## Pex26 – Peroxisome assembly protein 26 in Mus musculus

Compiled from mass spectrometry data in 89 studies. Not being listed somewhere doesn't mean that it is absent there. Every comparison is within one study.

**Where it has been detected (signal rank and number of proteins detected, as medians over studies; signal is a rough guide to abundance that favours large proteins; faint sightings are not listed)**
- MII oocytes: rank 1700 of 5200 (2 studies)
- late 1-cell embryo: rank 1800 of 5200 (2 studies, 1600 to 2100)
- late 2-cell embryo: rank 2000 of 5200 (2 studies, 1700 to 2200)
- hepatocytes: rank 2800 of 7100 (2 studies, 2100 to 3400)
- hepatoma cells: rank 3300 of 8600 (1 study)
- liver: rank 2800 of 5700 (45 studies, middle half 2300 to 3400)
- small intestine epithelium: rank 2500 of 4900 (1 study)
- colon epithelium (Mus musculus with Citrobacter rodentium): rank 3000 of 6300 (1 study)
- heart: rank 2900 of 5900 (2 studies, 2300 to 3500)
- oocytes: rank 2300 of 3700 (1 study)
- kidney tubules: rank 3100 of 6100 (2 studies, 2900 to 3300)
- colon epithelial cells: rank 3700 of 7300 (2 studies, 3700 to 3800)
- round spermatids: rank 3700 of 7000 (1 study)
- kidney: rank 4000 of 7100 (6 studies, 3400 to 5200)
- MH22a cells: rank 3800 of 6300 (1 study)
- spermatogonia: rank 3900 of 5900 (2 studies, 2600 to 5100)
- BV-2 cells: rank 4700 of 8100 (1 study)
- subcutaneous adipose tissue: rank 4900 of 8700 (1 study)
- primary neurons: rank 5100 of 9200 (1 study)
- colon: rank 5000 of 8700 (2 studies, 4800 to 5200)
- visceral adipose tissue: rank 5100 of 8700 (1 study)
- cortical neurons: rank 4800 of 7700 (2 studies, 4700 to 4900)
- brain: rank 5700 of 11000 (1 study)
- brown adipose tissue: rank 4900 of 7900 (1 study)
- spermatocytes: rank 4800 of 7000 (1 study)
- embryonic fibroblasts: rank 5100 of 7700 (2 studies, 4100 to 6000)
- intestinal epithelial cells: rank 5100 of 7300 (1 study)
- B16-F10 cells: rank 5100 of 7400 (1 study)
- MIN6 cells: rank 5500 of 8300 (1 study)
- testis: rank 5800 of 8400 (1 study)
- spinal cord macrophages: rank 5800 of 8400 (1 study)

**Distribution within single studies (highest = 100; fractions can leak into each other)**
- liver 100, kidney 91, brain 40

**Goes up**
- CPT1 inhibitor vs none, both under mTOR inhibitor for 5 days [single pre-implantation mouse embryos]: 1.9-fold (n=4)
- wild-type C. rodentium-attached cells (6 dpi) vs uninfected [EpCAM+ colonic epithelial cells sorted from distal colon of C57BL/6 mice]: 2-fold (n=3)
- CRM12 C. rodentium-attached cells (6 dpi) vs uninfected [EpCAM+ colonic epithelial cells sorted from distal colon of C57BL/6 mice]: 2-fold (n=3)
- wild-type Citrobacter rodentium infection vs uninfected [intestinal epithelial cells isolated from the colon of mice]: 1.6-fold (n=2)
- differentiated enterocyte-like state (Wnt inhibition with IWP-2) vs crypt-like state (Wnt stimulation with CHIR99021) [mini-gut organoids grown from mouse Lgr5+ intestinal stem cells in Matrigel]: 1.5-fold (n=3)
- differentiated (Wnt inhibition, IWP-2) vs crypt-like (Wnt stimulation, CHIR99021) [mini-gut organoids grown in Matrigel from mouse Lgr5+ intestinal stem cells]: 1.5-fold (n=3)
- 4 weeks vs 1 week of age [kidney of C57BL/6J mice]: 1.6-fold (n=10)
- hepatocyte-specific Atg7 knockout vs control [cytoplasmic fraction of livers from 3-month-old C57BL/6 mice]: 2.4-fold
- beta-cell Vps41 knockout vs floxed control [pancreatic islets of female mice]: 3-fold (n=3)
- chronic hypoxia vs standard chow diet (normoxia) [right ventricle of adult mice]: quantified only in RV hypoxia (n=4)
- zygotene vs leptotene spermatocytes [sorted male germ cells from mouse testis]: 1.7-fold (n=3)

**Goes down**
- Compound 27 Elovl1 inhibitor (7 days) vs vehicle [membrane fraction of bone marrow cells from INR leukemic mice co-cultured with bone marrow endothelial cells]: 1.6-fold (n=3)
- day 3 vs day 0 of reprogramming, CYLD-deficient [mouse embryonic fibroblasts and early iPSC colonies during reprogramming with Yamanaka factors]: 1.7-fold (n=3)
- DEN-induced tumor vs saline-treated liver [mitochondria isolated from liver of adult C3H/HeJ mice]: 22-fold (n=8)
- advanced NASH (fibrotic) vs normal [liver of mice]: 2-fold (n=8)
- C26 tumour-bearing cachexia vs PBS control, both vehicle-treated [liver of adult male CD2F1 mice]: 1.7-fold (n=4)
- IL-4 and IL-33 vs untreated [cultured primary mouse mast cells]: 1.7-fold (n=4)

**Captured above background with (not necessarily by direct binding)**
- APEX2-CDK3 proximity labeling vs control AAV [biotin-phenol proximity-labeled streptavidin pull-downs from AAV-infected primary mouse cortical neurons]: 4.8-fold (n=3)

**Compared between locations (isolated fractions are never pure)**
- kidney vs brain [Mus musculus]: 2.3-fold higher (n=2)
- kidney vs liver, ZT10 [Mus musculus nuclear extract]: 1.7-fold lower (n=3)
- Lgr5-high cells vs Lgr5-low cells [Mus musculus]: 1.7-fold lower (n=12)
- liver vs brain [Mus musculus]: 2.5-fold higher (n=2)
- lung vs liver, ZT7 [Mus musculus nuclear extract]: 8.5-fold lower (n=3)
- lung vs liver, ZT10 [Mus musculus nuclear extract]: 7.9-fold lower (n=3)